# Amino acids and related amines in blood plasma of sedentary adult female F344 rats

Blood plasma was collected from six-month-old female Fischer 344 rats that served as sedentary controls in an endurance treadmill training study. These controls were placed on a stationary treadmill on the same schedule as trained animals over eight weeks. Amino acids and related amines were quantified against isotope-labelled standards by targeted LC-MS/MS.

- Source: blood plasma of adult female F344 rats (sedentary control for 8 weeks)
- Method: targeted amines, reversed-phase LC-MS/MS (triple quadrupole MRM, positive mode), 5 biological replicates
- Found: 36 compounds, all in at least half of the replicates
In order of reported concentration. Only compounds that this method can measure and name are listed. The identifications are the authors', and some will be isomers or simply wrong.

Glutamine; Lysine; Alanine; Serine; Glycine; Valine; Threonine; Leucine; Proline; Taurine; Isoleucine; Tryptophan; Citrulline; Asparagine; Histidine; Arginine; Tyrosine; Glutamic acid; Phenylalanine; Ornithine; Methionine; Cysteine; 2-Aminobutyric acid.
Hydroxyproline; Sarcosine; 1-Methylhistidine; Ethanolamine; Phosphoethanolamine; Aspartic acid; 3-Methylhistidine; Cystathionine; 2-Aminoadipic acid; Anserine; 4-Aminobutyric acid; Carnosine; Hydroxylysine.

Glutamine is the most abundant amine, followed by lysine and alanine, and the branched-chain amino acids valine, leucine and isoleucine all fall within the top dozen. 3-Methylhistidine, a product of myofibrillar protein breakdown, and the muscle dipeptides carnosine and anserine are present only at trace levels.